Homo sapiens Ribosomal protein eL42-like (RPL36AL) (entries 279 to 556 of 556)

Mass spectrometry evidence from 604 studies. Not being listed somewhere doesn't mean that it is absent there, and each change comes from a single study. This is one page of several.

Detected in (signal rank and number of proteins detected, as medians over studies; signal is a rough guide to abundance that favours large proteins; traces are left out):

- DKFZ-BT66 cells [rank 2000 of 5700 (1 study)]
- A549 cells (Homo sapiens with Influenza A virus) [rank 2200 of 6600 (2 studies, 780 to 3500)]
- CD8+ T cell clones [rank 1400 of 2800 (1 study)]
- brown adipocytes [rank 1500 of 3100 (1 study)]
- parietal cortex [rank 1600 of 3700 (1 study)]
- SGBS preadipocytes [rank 1400 of 2600 (1 study)]
- olfactory bulb [rank 1600 of 3300 (1 study)]
- skeletal muscle [rank 1400 of 2700 (3 studies, 840 to 2100)]
- appendix [rank 1200 of 2000 (1 study)]
- HPAF-II cells [rank 1900 of 4900 (1 study)]
- pancreatic stroma [rank 1200 of 2000 (1 study)]
- thyroid gland [rank 1700 of 4000 (1 study)]
- uterine fluid [rank 1400 of 2400 (1 study)]
- induced pluripotent stem cells [rank 2400 of 7900 (6 studies, 110 to 4800)]
- high-grade glioma [rank 1900 of 4600 (1 study)]
- RPE1 cells [rank 2000 of 5100 (2 studies, 930 to 3000)]
- ascending colon [rank 1300 of 2300 (1 study)]
- A375 cells [rank 2400 of 7400 (6 studies, 530 to 3700)]
- glomerulus [rank 1200 of 1900 (1 study)]
- interventricular septum [rank 2100 of 5400 (1 study)]
- Capan-2 cells [rank 2000 of 4900 (1 study)]
- bone marrow mesenchymal stromal cells [rank 2000 of 4800 (2 studies, 1600 to 2300)]
- RD cells [rank 2500 of 7700 (2 studies, 1700 to 3300)]
- luminal progenitor cells [rank 2200 of 5800 (1 study)]
- KYSE-270 cells [rank 2600 of 8300 (1 study)]
- mesenchymal stem cells [rank 2400 of 6900 (2 studies, 2100 to 2700)]
- myoblasts [rank 1700 of 3400 (1 study)]
- cardiac organoids [rank 2100 of 5000 (2 studies, 1200 to 2900)]
- olfactory neuroepithelial cells [rank 1600 of 2900 (1 study)]
- 3D bone model [rank 1700 of 3300 (1 study)]
- placenta [rank 1500 of 2500 (1 study)]
- SU.86.86 cells [rank 2600 of 7900 (1 study)]
- Panc-1 cells [rank 2400 of 6600 (3 studies, 450 to 3500)]
- U251 cells [rank 2400 of 6600 (2 studies, 1800 to 3100)]
- foreskin fibroblasts [rank 2100 of 4900 (2 studies, 1300 to 2900)]
- patient-derived tumoroids [rank 2500 of 6600 (1 study)]
- ovarian carcinoma [rank 2000 of 4400 (1 study)]
- Tig120 fibroblasts [rank 1800 of 3500 (1 study)]
- TT cells [rank 2900 of 8100 (1 study)]
- SK-MEL-28 cells [rank 2700 of 7000 (2 studies, 710 to 4700)]
- SH-SY5Y cells [rank 2800 of 7500 (13 studies, middle half 1600 to 4400)]
- placental villi [rank 1800 of 3200 (1 study)]
- SK-OV-3 cells [rank 2100 of 4400 (2 studies, 2100 to 2200)]
- MelJuSo cells [rank 2700 of 6700 (1 study)]
- brain [rank 2400 of 5100 (2 studies, 1900 to 2800)]
- cerebral cortex [rank 2600 of 6100 (2 studies, 2100 to 3100)]
- iPSC-derived astrocytes (Homo sapiens with JC polyomavirus) [rank 2900 of 7600 (1 study)]
- jejunal enterocytes [rank 2700 of 6200 (1 study)]
- bone marrow mesenchymal stem cells [rank 2300 of 4400 (2 studies, 250 to 4400)]
- H460 cells [rank 2900 of 6500 (1 study)]
- prefrontal cortex [rank 3300 of 8500 (1 study)]
- COR-L24 cells [rank 3400 of 8500 (1 study)]
- cerebral organoids [rank 3200 of 7500 (3 studies, 1500 to 3700)]
- T47D cells [rank 2500 of 4800 (1 study)]
- UM-UC-3 cells [rank 2600 of 5200 (1 study)]
- midbrain organoids [rank 2900 of 6300 (1 study)]
- MD55A3 cells [rank 3300 of 7700 (1 study)]
- BT-474 cells [rank 2900 of 6100 (3 studies, 1600 to 3000)]
- OKF6/TERT1 cells [rank 2400 of 4100 (1 study)]
- tumor pericytes [rank 2800 of 5600 (1 study)]
- Caco-2 cells (Homo sapiens with Severe acute respiratory syndrome coronavirus 2) [rank 2900 of 5900 (2 studies, 890 to 5000)]
- MDA-MB-468 cells [rank 4000 of 11000 (1 study)]
- UPMM3 cells [rank 2200 of 3200 (1 study)]
- U-937 cells [rank 3100 of 6400 (3 studies, 1000 to 4600)]
- gastric cancer cell lines [rank 3400 of 7500 (1 study)]
- choroid plexus organoids [rank 3100 of 6300 (1 study)]
- KMS-34 cells [rank 2700 of 4700 (1 study)]
- breast [rank 3200 of 6600 (2 studies, 3100 to 3300)]
- HEK293 Flp-In cells [rank 3600 of 8400 (1 study)]
- pleura [rank 3000 of 5500 (1 study)]
- induced neurons [rank 3200 of 6500 (2 studies, 2000 to 4400)]
- LNCaP AI cells [rank 3300 of 6700 (1 study)]
- left ventricle [rank 2700 of 4700 (2 studies)]
- Huh7 cells (Homo sapiens with MERS coronavirus) [rank 3300 of 6900 (1 study)]
- MOLT-4 cells [rank 3100 of 6100 (1 study)]
- right atrium [rank 2900 of 5300 (1 study)]
- prostate cancer organoids [rank 3400 of 7100 (1 study)]
- SaOS-2 cells [rank 3400 of 7000 (1 study)]
- embryonic stem cells [rank 3900 of 9000 (3 studies, 2500 to 5300)]
- CD34+ hematopoietic stem/progenitor cells [rank 3400 of 7000 (1 study)]
- HEK293T cells [rank 3500 of 7100 (11 studies, middle half 1300 to 3900)]
- kidney tubulointerstitium [rank 3500 of 6800 (1 study)]
- cancer cell lines [rank 3600 of 7300 (1 study)]
- cortical organoids [rank 3000 of 4900 (1 study)]
- A549 cells (Homo sapiens with Human adenovirus C serotype 5) [rank 3200 of 5600 (1 study)]
- pericytes [rank 3500 of 6500 (1 study)]
- hippocampus [rank 2800 of 4200 (1 study)]
- RPMI 8226 cells [rank 3000 of 4900 (1 study)]
- pancreatic duct-like organoids [rank 3100 of 5200 (2 studies, 2700 to 3600)]
- LS180 cells [rank 4600 of 11000 (1 study)]
- synovial fibroblasts [rank 3500 of 6000 (1 study)]
- GP2d cells [rank 3700 of 6700 (1 study)]
- pericytes (Homo sapiens with Human immunodeficiency virus 1 with Severe acute respiratory syndrome coronavirus 2) [rank 3700 of 6500 (1 study)]
- astrocytes (Homo sapiens with Human immunodeficiency virus 1 with Severe acute respiratory syndrome coronavirus 2) [rank 3400 of 5600 (1 study)]
- HFF-1 cells (Homo sapiens with Human betaherpesvirus 5) [rank 3300 of 5100 (1 study)]
- astrocytes (Homo sapiens with Severe acute respiratory syndrome coronavirus 2) [rank 3400 of 5600 (1 study)]
- pericytes (Homo sapiens with Severe acute respiratory syndrome coronavirus 2) [rank 3700 of 6500 (1 study)]
- kidney cortex [rank 3600 of 6200 (1 study)]
- temporal cortex [rank 3400 of 5300 (1 study)]
- placenta barrier model [rank 3900 of 7000 (1 study)]
- Burkitt lymphoma tumor [rank 3300 of 4900 (1 study)]
- proximal tubular epithelial cells [rank 3800 of 6400 (1 study)]
- left atrium [rank 3600 of 5300 (1 study)]
- AML blasts [rank 3500 of 5000 (1 study)]
- embryoid bodies [rank 4200 of 7200 (1 study)]
- tumor [rank 4000 of 6200 (1 study)]
- T-REx-293 cells [rank 4300 of 7100 (2 studies, 3300 to 5300)]
- 2-cell embryo [rank 4000 of 6100 (1 study)]
- A673 cells [rank 4100 of 6300 (1 study)]
- Huh7 cells (Homo sapiens with Severe acute respiratory syndrome coronavirus 2) [rank 4600 of 7600 (1 study)]
- kidney tubular epithelial cells [rank 5300 of 9200 (1 study)]
- 293T cells (Homo sapiens with Severe acute respiratory syndrome coronavirus 2) [rank 4800 of 7600 (1 study)]
- pancreatic neuroendocrine neoplasm [rank 4700 of 7000 (1 study)]
- 1321N1 cells [rank 5800 of 11000 (1 study)]
- 293T cells [rank 4900 of 7600 (1 study)]
- OECM-1 cells [rank 4600 of 6700 (1 study)]
- RC-K8 cells [rank 5100 of 7800 (1 study)]
- hippocampal graft (Homo sapiens with Mus musculus) [rank 5100 of 7600 (1 study)]
- NALM-6 cells [rank 5500 of 8100 (1 study)]
- SNU-C5 cells (Homo sapiens with Escherichia coli) [rank 6100 of 9100 (1 study)]

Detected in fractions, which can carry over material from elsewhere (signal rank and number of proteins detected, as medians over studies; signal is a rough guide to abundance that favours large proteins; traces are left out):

- IMR-90 cells, insoluble fraction [rank 11 of 7300 (1 study)]
- Huh7 cells, polysomes (Homo sapiens with Dengue virus) [rank 13 of 880 (1 study)]
- Huh7 cells, polysomes (Homo sapiens with Zika virus) [rank 26 of 960 (1 study)]
- fibroblasts, ribosomes [rank 21 of 400 (1 study)]
- Huh7 cells, polysomes [rank 33 of 990 (1 study)]
- engineered vascular tissue, ECM-enriched extract (guanidine) [rank 100 of 7800 (1 study)]
- Huh7 cells, polysomes (Homo sapiens with Poliovirus) [rank 36 of 990 (1 study)]
- MDA-MB-231 cells, nucleus [rank 110 of 4600 (1 study)]
- MCF-12F cells, mitochondria [rank 76 of 2100 (1 study)]
- MDA-MB-231 cells, membranes [rank 110 of 4300 (1 study)]
- HEK293T cells, microsomes [rank 170 of 6400 (1 study)]
- ARPE-19 cells, early endosomes [rank 120 of 2600 (1 study)]
- MDA-MB-231 cells, mitochondria [rank 130 of 2100 (1 study)]
- T47D cells, mitochondria [rank 140 of 2100 (1 study)]
- ARPE-19 cells, late endosomes [rank 160 of 2400 (1 study)]
- A549 cells, nucleus [rank 140 of 1500 (1 study)]
- induced pluripotent stem cells, mitochondria-enriched membranes [rank 200 of 3300 (1 study)]
- U2OS cells, nucleus [rank 140 of 1600 (1 study)]
- MDA-MB-231 cells, cytosol [rank 230 of 4200 (1 study)]
- Expi293F cells, ribosomes [rank 83 of 410 (1 study)]
- engineered vascular tissue, soluble extract [rank 400 of 8100 (1 study)]
- MDA-MB-231 cells, perchloric acid-soluble fraction [rank 110 of 540 (1 study)]
- HEK293F cells, cytoplasm [rank 360 of 5700 (1 study)]
- NCCIT cells, membranes [rank 360 of 3400 (1 study)]
- T24 cells, extracellular matrix [rank 230 of 880 (1 study)]
- NCI-H358 tumoroids, extracellular matrix extract [rank 400 of 2500 (1 study)]
- RPE1 cells, DNA-protein cross-links [rank 390 of 2200 (1 study)]
- HEK293F cells, nucleus [rank 720 of 5100 (1 study)]
- HCT116 cells, cytoplasm [rank 590 of 3200 (1 study)]
- liver, microsomes [rank 650 of 3800 (1 study)]
- foreskin fibroblasts, cytoplasm [rank 820 of 5900 (1 study)]
- U2OS cells, microtubule-enriched residue [rank 600 of 2800 (1 study)]
- EBV B lymphoblastoid cells, cell surface [rank 620 of 2700 (1 study)]
- SW480 cells, culture medium [rank 900 of 5100 (1 study)]
- BEL-1 cells, cell surface [rank 610 of 2300 (1 study)]
- HCT116 cells, membranes [rank 800 of 3800 (1 study)]
- REH cells, cell surface [rank 650 of 2300 (1 study)]
- MDA-MB-231 cells, extracellular vesicles [rank 620 of 2100 (1 study)]
- kidney organoids, extracellular matrix [rank 820 of 3500 (1 study)]
- Jurkat cells, extracellular vesicles [rank 890 of 4100 (2 studies, 600 to 1200)]
- RS4;11 cells, cell surface [rank 720 of 2600 (1 study)]
- HCT116 cells, nucleus [rank 750 of 2700 (1 study)]
- iPSC-derived astrocytes, extracellular vesicles (Homo sapiens with JC polyomavirus) [rank 880 of 3600 (1 study)]
- KE-37 cells, centrosomes [rank 830 of 3000 (1 study)]
- liver, low-speed pellet [rank 960 of 3600 (1 study)]
- AMO-1 cells, cell surface [rank 950 of 3300 (2 studies, 910 to 1000)]
- cerebral cortex, microvessels [rank 1600 of 6100 (1 study)]
- NGP cells, plasma membrane [rank 1500 of 5500 (1 study)]
- angular gyrus, sarkosyl-insoluble fraction [rank 1900 of 7500 (1 study)]
- IMR-90 cells, soluble fraction [rank 2000 of 7100 (1 study)]

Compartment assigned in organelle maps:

- ribosome [Flp-In 293 cells, U2OS cells, SGBS adipocytes]
- high-density nucleosol, including ribosome [HCC827 cells, MCF7 cells, NCI-H322 cells, U251 cells]

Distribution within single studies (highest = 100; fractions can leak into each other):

- EBV B lymphoblastoid cells cell surface 100, REH cells cell surface 95, BEL-1 cells cell surface 83, TOM-1 cells cell surface 75, down to BV-173 cells cell surface 27
- SD-1 cells 100, EOL-1 cells 80, SET-2 cells 79, HEL92.1.7 cells 76, down to HL-60 cells 32
- RPMI-7951 cells 100, A375 cells 75, SK-MEL-1 cells 55, G-361 cells 55, down to SK-MEL-3 cells 46
- astrocytes membranes 100, GIN31 cells membranes 79, GIN8 cells membranes 59, GIN28 cells membranes 49
- pancreatic stellate cells 100, PANC-1 and stellate cell co-culture 13, PANC-1 cells 9
- fractions of HEK293T cells: microsomes 100, whole 19, REEP5-positive ER membrane vesicles 19
- fractions of HEK293T cells: microsomes 100, whole 17, SEC61b-positive ER membrane vesicles 16
- fractions of MDA-MB-231 cells: large extracellular vesicles 100, small extracellular vesicles 3, blebbisomes 1

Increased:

- vemurafenib (24 h) vs untreated, in human A375 melanoma cells: 2.2x (n=3)
- rosiglitazone vs solvent control, in adipocytes differentiated in culture from stromal vascular fraction cells of human subcutaneous adipose tissue: 1.5x (n=7)
- E326K GCase overexpression vs empty vector, in human Flp-In T-REx HEK293 cells inducibly expressing V5-FLAG-tagged GCase or empty vector: 1.4x (n=2)
- MFN2-FLAG re-expression vs MFN2 knockout, in human HEK293 cells: 1.5x (n=5)
- day 11 of differentiation vs day 0 iPSCs, in human Ff-I01 iPSCs differentiated into hepatocyte-like cells in 2D culture: 1.4x (n=3)
- day 21 of differentiation vs day 0 iPSCs, in human Ff-I01 iPSCs differentiated into hepatocyte-like cells in 2D culture: 1.8x (n=3)
- TGF-β1 (96 h) vs untreated, in culture medium of human kidney PDGFRβ+ mesenchymal cells: 1.5x (n=3)
- hepatocellular carcinoma tumor vs adjacent non-tumor tissue, in liver tissue from patients with hepatocellular carcinoma: 2x (n=124)
- 3T3-L1A-derived extracellular vesicles (2 µg/ml, 48 h) vs untreated, in human MCF-7 breast cancer cells: 1.5x (n=9)
- long-term estrogen-deprived (LTED) cells in their own estrogen-free medium vs parental cells in normal medium, in human MCF7 breast cancer cells: 2.1x (n=3)
- tamoxifen-resistant (TAMR) cells with 4-hydroxytamoxifen vs parental cells in normal medium, in human MCF7 breast cancer cells: 1.7x (n=3)
- long-term estrogen deprivation vs parental regular medium, in human MCF7 breast cancer cells: 1.6x (n=3)
- formalin-fixed paraffin-embedded vs fresh frozen preservation, in WHO grade I meningioma tumour tissue from patients: 2x (n=8)
- 7 days after wounding vs 1 day after wounding, in full-thickness skin biopsies from leg wounds of healthy older adults: 1.3x (n=14)

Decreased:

- influenza A virus infection (18 h) vs mock, in human A549 cells: 4x (n=3)
- shRPL3 with RPL3L expression vs parental RPL3-expressing cells, both with doxycycline for 8 days, in human AC16 cardiomyocyte cell line cells: 1.6x (n=3)
- term vs second trimester gestation, in extracellular vesicles isolated from human amniotic fluid: 3x (n=6)
- osteogenic induction for 14 days vs growth medium (day 0), mock control cells, in human ASC/TERT1 adipose-derived mesenchymal stem cells carrying an empty vector: 1.7x (n=3)
- prototypic OROV BeAn infection vs mock, in brain organoids derived from human induced pluripotent stem cells: 3.2x (n=3)
- novel reassortant OROV infection vs mock, in brain organoids derived from human induced pluripotent stem cells: 2.5x (n=3)
- BT-549 triple-negative breast cancer cells vs non-tumorigenic MCF-10A cells, in human BT-549 breast cancer cells vs human MCF-10A breast epithelial cells: 1.5x (n=9)
- TWS119 (7 µmol/L) vs DMSO, in chronically stimulated human primary CD8+ T cells expanded in culture: 5x (n=3)
- FBL knockdown vs scrambled control, 96 h, in cultured human cells: 1.5x (n=3)
- 120 days of differentiation vs undifferentiated stem cells, in human neocortex-derived neuroepithelial stem cell cultures: 2.7x (n=2)
- invasive carcinoma vs FOXJ1-negative epithelium, in laser-microdissected epithelial cells from human fallopian tube lesions and high-grade serous carcinoma: 1.6x (n=6)
- ATP5PD knockout vs wild type, in human HEK293T cells: 1.5x (n=3)
- 14 days on 2D polystyrene vs day 0, in CD34-positive hematopoietic stem cells from mobilized peripheral blood of healthy donors, expanded in vitro: 2.1x (n=4)
- 14 days on 3D PDMS scaffolds vs day 0, in CD34-positive hematopoietic stem cells from mobilized peripheral blood of healthy donors, expanded in vitro: 2.1x (n=4)
- HCMV infection (48 h) vs mock, in ZAP knockout cells, in human HFF-1 foreskin fibroblasts: 1.8x (n=4)
- narciclasine (24 h) vs DMSO, in human HMC3 microglial cells: 2.6x (n=3)
- Torin2 (24 h) vs DMSO, in human HMC3 microglial cells: 1.6x (n=3)
- SARS-CoV infection (24 h) vs mock, in human Huh7 hepatoma cells: 1.9x (n=3)
- iPSC 201B7 vs parental dermal fibroblasts, in human induced pluripotent stem cells 201B7 vs human dermal fibroblasts HDF1388 in culture: 2.7x (n=3)
- TGF-β1 (10 days) vs untreated, in human MCF10A cells: 1.5x (n=2)
- PLXNB2 siRNA knockdown vs control siRNA, both as clusters, in human MDA-MB-231 breast cancer cells: 4.1x (n=3)
- palbociclib (7 days) vs DMSO, in serum-containing medium, in human MDA-MB-231 breast cancer cells: 1.5x (n=2)
- radioresistant vs parental (radiosensitive), in human MDA-MB-231 triple-negative breast cancer cells: 1.7x (n=3)
- BCL2 inhibitor (72 h) vs DMSO, in human high-grade serous ovarian cancer cells: 1.5x (n=3)
- acinar cell carcinoma vs normal, in formalin-fixed paraffin-embedded pancreas tissue from people: 1.8x (n=9)
- pancreatoblastoma vs normal, in formalin-fixed paraffin-embedded pancreas tissue from people: 2.4x (n=9)
- pancreatic ductal adenocarcinoma vs normal, in formalin-fixed paraffin-embedded pancreas tissue from people: 3.4x (n=9)
- retinoic acid in 10% FBS for 6 days vs undifferentiated, in human SH-SY5Y neuroblastoma cells: 2x (n=3)
- retinoic acid then retinoic acid plus TPA in 10% FBS for 6 days vs undifferentiated, in human SH-SY5Y neuroblastoma cells: 2.4x (n=3)
- retinoic acid in 3% FBS for 6 days vs undifferentiated, in human SH-SY5Y neuroblastoma cells: 2.5x (n=3)
- retinoic acid then retinoic acid plus TPA in 3% FBS for 6 days vs undifferentiated, in human SH-SY5Y neuroblastoma cells: 2.6x (n=3)
- 500 nM decitabine vs untreated, in human SKOV3-IP1 ovarian cancer cells: 2.3x (n=3)
- temozolomide for 21 days vs untreated, in human U251 glioblastoma cells under continuous temozolomide treatment: 1.8x (n=5)
- DON vs untreated, in human U937 promonocytic cells: 2.7x (n=3)
- DON plus prostratin vs untreated, in human U937 promonocytic cells: 2x (n=3)

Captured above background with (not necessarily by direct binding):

- p62 pull-down vs IgG control, untreated cells, in anti-p62 immunoprecipitates from human A549 cells vs IgG control immunoprecipitates from human A549 cells: 4.6x (n=4)
- GFP-ELOF1 pull-down vs GFP alone, untreated, in GFP pull-downs from chromatin-enriched fractions of human cells: 2x (n=4)
- GFP-ELOF1 pull-down vs GFP alone, after UV, in GFP pull-downs from chromatin-enriched fractions of human cells: 2.9x (n=4)
- mutant GFP-ELOF1 pull-down vs GFP alone, untreated, in GFP pull-downs from chromatin-enriched fractions of human cells: 5x (n=4)
- mutant GFP-ELOF1 pull-down vs GFP alone, after UV, in GFP pull-downs from chromatin-enriched fractions of human cells: 5.9x (n=4)
- LNA phosphorothioate SSO pull-down vs beads alone, in streptavidin bead pull-downs from lysates of differentiated human KM571 muscle cells: 12x (n=3)
- 2'MOE phosphorothioate SSO pull-down vs beads alone, in streptavidin bead pull-downs from lysates of differentiated human KM571 muscle cells: 9x (n=3)
- tcDNA phosphorothioate SSO pull-down vs beads alone, in streptavidin bead pull-downs from lysates of differentiated human KM571 muscle cells: 9.4x (n=3)
- tcDNA TSB-C1 pull-down vs beads alone, in streptavidin bead pull-downs from lysates of differentiated human KM571 muscle cells: 7.6x (n=3)
- tcDNA TSB-T3 pull-down vs beads alone, in streptavidin bead pull-downs from lysates of differentiated human KM571 muscle cells: 12x (n=3)
- METTL3-BirA* (C-terminal) pull-down vs BirA* alone, in streptavidin BioID pull-downs from human HEK293 T-REx Flp-In cells: 2.6x (n=4)
- METTL3-BirA* (C-terminal) pull-down vs NLS-BirA*, in streptavidin BioID pull-downs from human HEK293 T-REx Flp-In cells: 2.5x (n=4)
- BirA*-METTL3 (N-terminal) pull-down vs NLS-BirA*, in streptavidin BioID pull-downs from human HEK293 T-REx Flp-In cells: 2.1x (n=4)
- anti-ADAR1 IP vs IgG IP, in anti-ADAR1 pull-downs from human Flp-In T-REx 293 cells vs anti-IgG pull-downs from human Flp-In T-REx 293 cells: quantified only in ADAR1 IP (n=6)
- BBS4-GFP pull-down vs GFP alone, in anti-GFP pull-downs from human HEK293T cells transfected with GFP constructs: quantified only in BBS4 bait (n=4)
- BBS6-GFP pull-down vs GFP alone, in anti-GFP pull-downs from human HEK293T cells transfected with GFP constructs: quantified only in BBS6 bait (n=4)
- wild-type FUS-eGFP pull-down vs untargeted control pull-down, in anti-GFP pull-downs from human iPSC-derived neurons: 2.7x (n=3)
- P525L FUS-eGFP pull-down vs untargeted control pull-down, in anti-GFP pull-downs from human iPSC-derived neurons: 2.4x (n=3)
- GFP-GABARAP pull-down vs GFP-3xFLAG alone, in anti-GFP pull-downs from human MCF-7 cells expressing doxycycline-induced GFP-tagged proteins: quantified only in GABARAP (n=4)
- anti-ER pull-down vs rabbit IgG, both DMSO-treated, in RIME pull-downs from human MCF7 cells: 2.2x (n=4)
- anti-ER pull-down vs rabbit IgG, both Nutlin-treated, in RIME pull-downs from human MCF7 cells: 2.9x (n=4)
- His6-Max pull-down vs His6-GFP control pull-down, in His6-tagged bait pull-downs on m-IMAC columns from human MCF-7 cell lysate: 5.2x (n=3, technical repeats)
- NDP52 IP vs control IP, both irradiated, in human Group 3 medulloblastoma cells: 3.4x (n=3)
- IFNAR1-TurboID vs Lyn11-GFP-TurboID, both with IFN-α2 for 20 min, in streptavidin pull-downs of biotinylated proteins from human MRC-5/hTERT lung fibroblasts expressing TurboID fusions: quantified only in IFNAR1 20 min (n=3)
- STAT1-TurboID vs TurboID-GFP, both with IFN-α2 for 20 min, in streptavidin pull-downs of biotinylated proteins from human MRC-5/hTERT lung fibroblasts expressing TurboID fusions: 13x (n=3)
- STAT1-TurboID vs TurboID-GFP, both with IFN-α2 for 120 min, in streptavidin pull-downs of biotinylated proteins from human MRC-5/hTERT lung fibroblasts expressing TurboID fusions: 18x (n=3)
- C/EBPα p30-BirA vs BirA alone, in neutravidin pull-downs of biotinylated proteins from human NB4 cells expressing BirA ligase: 8.7x (n=4)
- anti-ORF1p pull-down vs mouse IgG pull-down, in pull-downs from Krukenberg carcinoma tumor tissue (ovary) of a patient, second affinity capture set with RNasin: 5.8x (n=3)
- endocytosed biotinylated capture vs control capture, hypoxia, in streptavidin pull-downs from patient-derived glioblastoma culture U3047MG: quantified only in Endocytosed hypoxia (n=3)
- anti-SUMO2/3 IP vs control IgG IP, in SENP3 knockout cells, in immunoprecipitates from human U2OS cells: 7.3x (n=3)
- MX2-TurboID fusion vs TurboID released from MX2 (T2A control), no interferon, in streptavidin pull-downs of biotinylated proteins from human U87-MG cells expressing doxycycline-induced MX2 constructs with TurboID: 2x (n=4)
- MX2-TurboID fusion vs TurboID released from MX2 (T2A control), both infected with HSV-1, in streptavidin pull-downs of biotinylated proteins from human U87-MG cells expressing doxycycline-induced MX2 constructs with TurboID: 2.3x (n=4)
- ARID1A antibody pull-down vs IgG control, in anti-ARID1A co-immunoprecipitations from human UROtsa urothelial cells: 6.7x (n=3)

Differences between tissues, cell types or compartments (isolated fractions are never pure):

- late vs early endosomes, infected without amphotericin B, in Homo sapiens A549 cells: 2.4x lower (n=3)
- membrane/organelle fraction vs cytosol, resting cells, in Homo sapiens CD4+ T cells: 1.7x lower (n=3)
- isolated cerebral vessels vs bulk cortical tissue, in cortical brain tissue of healthy adult humans: 2.9x higher (n=4)
- exomeres vs extracellular vesicle pellet, 3D culture, in conditioned medium of human DiFi colorectal cancer cells: quantified only in EV pellet 3D (n=3)
- supermeres vs extracellular vesicle pellet, 3D culture, in conditioned medium of human DiFi colorectal cancer cells: quantified only in EV pellet 3D (n=3)
- nuclear vs cytoplasmic fraction, mock-infected, in Homo sapiens foreskin fibroblasts: 2.2x lower (n=3)
- nuclear fraction vs cytoplasmic fraction, in Homo sapiens HEK293F cells: 1.7x lower (n=4)
- microsomes vs cell lysate, in human HEK293T cells expressing cleavable epitope-tagged REEP5: 4.7x higher (n=3)
- microsomes vs cell lysate, in human HEK293T cells expressing cleavable epitope-tagged SEC61b: 5.7x higher (n=3)
- monocytes vs CD8+ T cells, in Homo sapiens: 1.7x lower (n=4)
- nucleus vs whole cell input, in human neural stem cells: 2.1x lower (n=4)
- nucleus vs cytosol, in human neural stem cells: 1.9x lower (n=4)
- ductal organoids vs exocrine tissue, in Homo sapiens: 9.9x higher (n=2)
- SCC-25 cells vs HSC-6 cells, in Homo sapiens: 2.8x higher (n=3)
- fibroblast-like synoviocytes vs mesenchymal stromal cells, in Homo sapiens: 2.7x lower (n=5)

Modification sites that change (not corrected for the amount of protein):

- S46 phosphorylation (Q969Q0): activation for 6 h vs unstimulated, in human Jurkat T cells: 2.2x higher (n=3)